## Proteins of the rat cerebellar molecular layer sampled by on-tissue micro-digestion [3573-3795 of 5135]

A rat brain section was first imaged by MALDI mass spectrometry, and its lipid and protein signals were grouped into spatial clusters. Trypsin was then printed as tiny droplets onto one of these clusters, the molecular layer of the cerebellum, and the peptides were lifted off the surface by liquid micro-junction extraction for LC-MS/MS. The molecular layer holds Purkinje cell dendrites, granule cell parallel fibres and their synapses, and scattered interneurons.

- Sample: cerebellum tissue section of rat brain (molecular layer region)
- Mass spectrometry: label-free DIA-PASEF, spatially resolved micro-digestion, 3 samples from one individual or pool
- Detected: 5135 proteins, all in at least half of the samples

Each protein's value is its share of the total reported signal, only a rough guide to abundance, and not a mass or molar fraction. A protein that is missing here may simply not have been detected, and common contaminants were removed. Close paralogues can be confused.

3573. Khdrbs3 (KH domain-containing, RNA-binding, signal transduction-associated protein 3) [14 ppm]
3574. Cpe (Carboxypeptidase E) [14 ppm]
3575. Sipa1l2 (Signal-induced proliferation-associated 1-like protein 2) [14 ppm]
3576. Cacna2d3 (Voltage-dependent calcium channel subunit alpha-2/delta-3) [14 ppm]
3577. Necab2 (N-terminal EF-hand calcium-binding protein 2) [14 ppm]
3578. Slc25a24 (Mitochondrial adenyl nucleotide antiporter SLC25A24) [14 ppm]
3579. Selenot (Thioredoxin reductase-like selenoprotein T) [14 ppm]
3580. Memo1 (Protein MEMO1) [14 ppm]
3581. Fgfr3 (Fibroblast growth factor receptor) [14 ppm]
3582. Smtn (Smoothelin) [14 ppm]
3583. Selenbp1 (Methanethiol oxidase) [14 ppm]
3584. Rbm12 (RNA-binding protein 12) [14 ppm]
3585. Rem2 (GTP-binding protein REM 2) [14 ppm]
3586. Slc7a11 (Solute carrier family 7 member 11) [14 ppm]
3587. Nelfa (Negative elongation factor complex member A) [14 ppm]
3588. Gatad2a (GATA zinc finger domain containing 2A) [14 ppm]
3589. Camlg (Guided entry of tail-anchored proteins factor CAMLG) [14 ppm]
3590. C2h1orf52 (Similar to human chromosome 1 open reading frame 52) [14 ppm]
3591. Yars2 (Tyrosine--tRNA ligase, mitochondrial) [14 ppm]
3592. Nt5c2 (Cytosolic purine 5'-nucleotidase) [14 ppm]
3593. Acap2 (Arf-GAP with coiled-coil, ANK repeat and PH domain-containing protein 2) [14 ppm]
3594. Mfap1al1 (Microfibrillar-associated protein 1A like 1) [14 ppm]
3595. Smcr8 (SMCR8-C9orf72 complex subunit) [14 ppm]
3596. Sun1 (Sad1 and UNC84 domain containing 1) [14 ppm]
3597. Cd2ap (CD2-associated protein) [14 ppm]
3598. Il1rap (Interleukin-1 receptor accessory protein) [14 ppm]
3599. Usp31 (ubiquitinyl hydrolase 1) [14 ppm]
3600. Thnsl2 (Threonine synthase-like 2) [14 ppm]
3601. Lancl3 (LanC-like protein 3) [14 ppm]
3602. Mob2 (MOB kinase activator 2) [14 ppm]
3603. Map4k3 (Mitogen-activated protein kinase kinase kinase kinase 3) [14 ppm]
3604. Pip4k2c (Phosphatidylinositol 5-phosphate 4-kinase type-2 gamma) [14 ppm]
3605. Supt6h (Transcription elongation factor SPT6) [14 ppm]
3606. Grin2a (Glutamate receptor ionotropic, NMDA 2A) [14 ppm]
3607. Arih1 (RBR-type E3 ubiquitin transferase) [14 ppm]
3608. Mtif2 (Mitochondrial translational initiation factor 2) [14 ppm]
3609. Irs2 (Insulin receptor substrate 2) [14 ppm]
3610. Apip (Methylthioribulose-1-phosphate dehydratase) [14 ppm]
3611. Zer1 (Protein zer-1 homolog) [14 ppm]
3612. Kiaa0930 (KIAA0930 homolog) [14 ppm, found in 2 of 3]
3613. Ark2n (Arkadia (RNF111) N-terminal like PKA signaling regulator 2N) [14 ppm]
3614. Rnf141 (RING finger protein 141) [14 ppm]
3615. Nsdhl (Sterol-4-alpha-carboxylate 3-dehydrogenase, decarboxylating) [14 ppm]
3616. Chm (Rab proteins geranylgeranyltransferase component A 1) [14 ppm]
3617. Arhgap12 (Rho GTPase-activating protein 12) [14 ppm]
3618. Lrrc49 (Leucine-rich repeat-containing protein 49) [14 ppm]
3619. Stk39 (STE20/SPS1-related proline-alanine-rich protein kinase) [14 ppm]
3620. Tprkb (EKC/KEOPS complex subunit Tprkb) [14 ppm]
3621. Dctn5 (Dynactin subunit 5) [14 ppm]
3622. Mrps18b (Small ribosomal subunit protein mS40) [14 ppm]
3623. Vipas39 (Spermatogenesis-defective protein 39 homolog) [14 ppm]
3624. Cux1 (Homeobox protein cut-like 1) [14 ppm]
3625. Mgrn1 (E3 ubiquitin-protein ligase MGRN1) [14 ppm]
3626. Clybl (Citramalyl-CoA lyase, mitochondrial) [14 ppm]
3627. Necap2 (Adaptin ear-binding coat-associated protein 2) [14 ppm]
3628. Golga4 (Golgin subfamily A member 4) [14 ppm]
3629. Zmynd10 (Zinc finger MYND domain-containing protein 10) [14 ppm, found in 2 of 3]
3630. Herc4 (Probable E3 ubiquitin-protein ligase HERC4) [14 ppm]
3631. Diaph1 (Protein diaphanous homolog 1) [14 ppm]
3632. Borcs7 (BLOC-1-related complex subunit 7) [14 ppm]
3633. Nck2 (Cytoplasmic protein) [14 ppm]
3634. Tapt1 (Transmembrane anterior posterior transformation 1) [14 ppm]
3635. Lrsam1 (E3 ubiquitin-protein ligase LRSAM1) [14 ppm]
3636. Mapk12 (Mitogen-activated protein kinase 12) [14 ppm]
3637. Ate1 (Arginyl-tRNA--protein transferase 1) [14 ppm]
3638. Ppip5k1 (Inositol hexakisphosphate and diphosphoinositol-pentakisphosphate kinase 1) [14 ppm]
3639. Fam107a (Actin-associated protein FAM107A) [14 ppm]
3640. Marchf5 (E3 ubiquitin-protein ligase MARCHF5) [14 ppm]
3641. Rbsn (Zinc finger, FYVE domain containing 20 (Predicted)) [14 ppm]
3642. Sec24b (SEC24 homolog B, COPII coat complex component) [14 ppm]
3643. Ccdc28b (Coiled coil domain containing 28B) [14 ppm]
3644. Mtcl2 (Microtubule crosslinking factor 2) [14 ppm]
3645. Rnf25 (E3 ubiquitin-protein ligase RNF25) [14 ppm]
3646. C9 (Complement component C9) [14 ppm]
3647. Ube2q1 (E2 ubiquitin-conjugating enzyme) [14 ppm]
3648. Ptar1 (Protein prenyltransferase alpha subunit repeat containing 1, isoform CRA_b) [14 ppm]
3649. Rps17 (Small ribosomal subunit protein eS17) [14 ppm]
3650. Txndc9 (Thioredoxin domain-containing protein 9) [14 ppm]
3651. Astn1 (Astrotactin 1) [14 ppm]
3652. Slc20a1 (Sodium-dependent phosphate transporter 1) [14 ppm]
3653. Pag1 (Phosphoprotein associated with glycosphingolipid-enriched microdomains 1) [14 ppm, found in 2 of 3]
3654. Fam171b (Family with sequence similarity 171, member B) [14 ppm]
3655. Alg5 (Dolichyl-phosphate beta-glucosyltransferase) [14 ppm]
3656. Dennd11 (DENN domain-containing protein 11) [14 ppm]
3657. Cbl (E3 ubiquitin-protein ligase CBL) [14 ppm]
3658. Ttc5 (Tetratricopeptide repeat protein 5) [14 ppm]
3659. Rpl22l1 (Ribosomal protein L22 like 1) [14 ppm]
3660. Ptk7 (Inactive tyrosine-protein kinase 7) [14 ppm]
3661. Bag3 (BAG family molecular chaperone regulator 3) [14 ppm]
3662. Wac (WW domain containing adaptor with coiled-coil) [14 ppm]
3663. Traf3 (TNF receptor-associated factor) [14 ppm]
3664. Gsdmd (Gasdermin D) [13 ppm]
3665. Prmt5 (Protein arginine N-methyltransferase 5) [13 ppm]
3666. Rgs3 (Regulator of G-protein signaling 3) [13 ppm]
3667. Ubxn7 (UBX domain-containing protein 7) [13 ppm]
3668. Osbpl2 (Oxysterol-binding protein) [13 ppm]
3669. Glcci1 (Glucocorticoid-induced transcript 1 protein) [13 ppm]
3670. Arhgef1 (Rho guanine nucleotide exchange factor 1) [13 ppm]
3671. Aspa (Aspartoacylase) [13 ppm]
3672. Cul9 (Cullin-9) [13 ppm]
3673. Actbl2 (Similar to cytoplasmic beta-actin (Predicted)) [13 ppm]
3674. Rictor (RPTOR independent companion of MTOR, complex 2) [13 ppm]
3675. Pdlim1 (PDZ and LIM domain protein 1) [13 ppm]
3676. Tubgcp2 (Gamma-tubulin complex component) [13 ppm]
3677. Ass1 (Argininosuccinate synthase) [13 ppm]
3678. Gtf2b (Transcription initiation factor IIB) [13 ppm]
3679. Mrpl9 (Large ribosomal subunit protein bL9m) [13 ppm]
3680. Ethe1 (Persulfide dioxygenase ETHE1, mitochondrial) [13 ppm]
3681. Dync2h1 (Cytoplasmic dynein 2 heavy chain 1) [13 ppm]
3682. Ptpn9 (Tyrosine-protein phosphatase non-receptor type 9) [13 ppm]
3683. Mrps5 (Small ribosomal subunit protein uS5m) [13 ppm]
3684. Cygb (Cytoglobin) [13 ppm]
3685. Snap47 (Synaptosomal-associated protein 47) [13 ppm]
3686. Rock1 (Rho-associated protein kinase 1) [13 ppm]
3687. Cnot9 (CCR4-NOT transcription complex subunit 9) [13 ppm]
3688. Commd7 (COMM domain containing 7, isoform CRA_a) [13 ppm]
3689. Tmem63b (Transmembrane protein 63B) [13 ppm]
3690. Abcf3 (ATP-binding cassette sub-family F member 3) [13 ppm]
3691. Kalrn (Kalirin) [13 ppm]
3692. Ppp2r2c (Serine/threonine-protein phosphatase 2A 55 kDa regulatory subunit B gamma isoform) [13 ppm]
3693. Fam89b (Leucine repeat adapter protein 25) [13 ppm]
3694. Gss (Glutathione synthetase) [13 ppm]
3695. Tm9sf4 (Transmembrane 9 superfamily member 4) [13 ppm]
3696. Cbarp (CACN subunit beta associated regulatory protein) [13 ppm]
3697. Htatsf1 (17S U2 SnRNP complex component HTATSF1) [13 ppm]
3698. Ppp1r14a (Protein phosphatase 1 regulatory subunit 14A) [13 ppm]
3699. Scyl1 (N-terminal kinase-like protein) [13 ppm]
3700. Ppp4r4 (Serine/threonine-protein phosphatase 4 regulatory subunit 4) [13 ppm]
3701. Sltm (SAFB-like transcription modulator) [13 ppm]
3702. Ctps2 (CTP synthase 2) [13 ppm]
3703. Nup35 (Nucleoporin NUP35) [13 ppm]
3704. Ptgr3 (15-oxoprostaglandin 13-reductase) [13 ppm]
3705. Rundc3a (RUN domain-containing protein 3A) [13 ppm]
3706. Gramd1b (GRAM domain containing 1B) [13 ppm]
3707. Cdk14 (Cyclin-dependent kinase 14) [13 ppm]
3708. Usp13 (Ubiquitin carboxyl-terminal hydrolase) [13 ppm]
3709. Fdx1 (Adrenodoxin, mitochondrial) [13 ppm]
3710. Lars2 (leucine--tRNA ligase) [13 ppm]
3711. Tymp [13 ppm]
3712. Pcbp3 (Poly(rC) binding protein 3) [13 ppm]
3713. Serinc1 (Serine incorporator 1) [13 ppm]
3714. Stac2 [13 ppm]
3715. Ripor2 (Rho family-interacting cell polarization regulator 2) [13 ppm]
3716. Ldhal6b (L-lactate dehydrogenase) [13 ppm]
3717. Nubp1 (Cytosolic Fe-S cluster assembly factor NUBP1) [13 ppm]
3718. Suox (Sulfite oxidase, mitochondrial) [13 ppm]
3719. Ythdc1 (YTH domain-containing protein 1) [13 ppm]
3720. Slc30a1 (Proton-coupled zinc antiporter SLC30A1) [13 ppm]
3721. Cfap418 (Cilia- and flagella-associated protein 418) [13 ppm]
3722. Mia2 (MIA SH3 domain ER export factor 2) [13 ppm]
3723. Serpina3m (Serine protease inhibitor A3M) [13 ppm]
3724. Mms19 (MMS19 nucleotide excision repair protein) [13 ppm]
3725. Rnf20_predicted (E3 ubiquitin protein ligase) [13 ppm]
3726. Fth1 (Ferritin heavy chain) [13 ppm]
3727. Gatd1 (Glutamine amidotransferase-like class 1 domain-containing protein 1) [13 ppm]
3728. Pick1 (PRKCA-binding protein) [13 ppm]
3729. Larp6 (La ribonucleoprotein domain family, member 6 (Predicted)) [13 ppm]
3730. Aacs (Acetoacetyl-CoA synthetase) [13 ppm]
3731. Spcs3 (Signal peptidase complex subunit 3) [13 ppm]
3732. Trim33 (Tripartite motif-containing 33) [13 ppm]
3733. rCG_63091 (Histone H2B) [13 ppm]
3734. Acbd3 (Golgi resident protein GCP60) [13 ppm]
3735. Akt1 (RAC-alpha serine/threonine-protein kinase) [13 ppm]
3736. Cntnap4 (Contactin associated protein 4 (Predicted)) [13 ppm]
3737. Nucb2 (Nucleobindin-2) [13 ppm]
3738. Fmr1 (Fragile X messenger ribonucleoprotein 1) [13 ppm]
3739. Bloc1s1 (Biogenesis of lysosome-related organelles complex 1 subunit 1) [13 ppm]
3740. Slc15a2 (Solute carrier family 15 member 2) [13 ppm, found in 2 of 3]
3741. Magi1 (Membrane-associated guanylate kinase, WW and PDZ domain-containing protein 1) [13 ppm]
3742. Des (Desmin) [13 ppm]
3743. Pls1 (Plastin 1) [13 ppm]
3744. Rnasek (BPTF-associated chromatin complex component 1) [13 ppm]
3745. Fam136a (Protein FAM136A) [13 ppm]
3746. Gpr107 (Protein GPR107) [13 ppm]
3747. Hid1 (HID1 domain containing) [13 ppm]
3748. Mgarp (RCG50000, isoform CRA_c) [13 ppm]
3749. Plekha5 (Pleckstrin homology domain containing A5) [13 ppm]
3750. Cdc37l1 (Hsp90 co-chaperone Cdc37-like 1) [13 ppm]
3751. Manf (Mesencephalic astrocyte-derived neurotrophic factor) [13 ppm]
3752. Ap3b1 (AP-3 complex subunit beta) [13 ppm]
3753. Adar (Double-stranded RNA-specific adenosine deaminase) [13 ppm]
3754. Cd81 (CD81 antigen) [13 ppm]
3755. Fbxw5 (F-box/WD repeat-containing protein 5) [13 ppm]
3756. Ccz1 (CCZ1 homolog, vacuolar protein trafficking and biogenesis associated) [13 ppm]
3757. Mmaa (Methylmalonic aciduria (Cobalamin deficiency) cblA type (Predicted), isoform CRA_a) [13 ppm]
3758. Edc3 (Enhancer of mRNA-decapping protein 3) [13 ppm]
3759. Ddx50 (RNA helicase) [13 ppm]
3760. Ip6k1 (Inositol hexakisphosphate kinase 1) [13 ppm]
3761. C9orf72 (Guanine nucleotide exchange factor C9orf72 homolog) [13 ppm]
3762. Slc39a6 (Zinc transporter ZIP6) [13 ppm]
3763. Inf2 (Inverted formin-2) [13 ppm]
3764. Kcnj11 (ATP-sensitive inward rectifier potassium channel 11) [13 ppm]
3765. Timm10b (Mitochondrial import inner membrane translocase subunit Tim10 B) [13 ppm]
3766. Wars2 (tryptophan--tRNA ligase) [13 ppm]
3767. Arhgef17 (Rho guanine nucleotide exchange factor 17) [13 ppm]
3768. Wbp11 (WW domain-binding protein 11) [13 ppm]
3769. Bcl2l13 (Bcl2-like 13) [13 ppm]
3770. Shroom2 (Protein Shroom2) [13 ppm]
3771. Maip1 (m-AAA protease-interacting protein 1, mitochondrial) [13 ppm]
3772. Dynll1 (Dynein light chain 1, cytoplasmic) [13 ppm]
3773. Kpna1 (Importin subunit alpha-5) [13 ppm]
3774. R3hdm2 (R3H domain containing 2) [13 ppm]
3775. Tsc1 (Hamartin) [13 ppm]
3776. Jcad (RCG45278, isoform CRA_a) [13 ppm]
3777. Dnaja1 (DnaJ homolog subfamily A member 1) [13 ppm]
3778. Rdh13 (NADP-retinol dehydrogenase) [13 ppm]
3779. Aplp1 (Amyloid beta precursor like protein 1) [13 ppm]
3780. Mras (Ras-related protein M-Ras) [13 ppm]
3781. Rlig1 (RNA ligase 1) [13 ppm]
3782. Stt3b (Dolichyl-diphosphooligosaccharide--protein glycosyltransferase subunit STT3B) [13 ppm]
3783. Aatk (non-specific serine/threonine protein kinase) [13 ppm]
3784. Arfgef1 (Brefeldin A-inhibited guanine nucleotide-exchange protein 1) [12 ppm]
3785. Phip [12 ppm]
3786. Stt3a (Dolichyl-diphosphooligosaccharide--protein glycosyltransferase subunit STT3A) [12 ppm]
3787. Jagn1 (Protein jagunal homolog 1) [12 ppm]
3788. Yrdc (Threonylcarbamoyl-AMP synthase) [12 ppm]
3789. Fryl (FRY like transcription coactivator) [12 ppm]
3790. Hdgfl2 (Hepatoma-derived growth factor-related protein 2) [12 ppm]
3791. Plrg1 (Pleiotropic regulator 1) [12 ppm]
3792. Sec11a (Signal peptidase complex catalytic subunit SEC11A) [12 ppm]
3793. Dnajc7 (DnaJ homolog subfamily C member 7) [12 ppm]
3794. Mib1 (E3 ubiquitin-protein ligase MIB1) [12 ppm]
3795. Mcf2l (Guanine nucleotide exchange factor DBS) [12 ppm]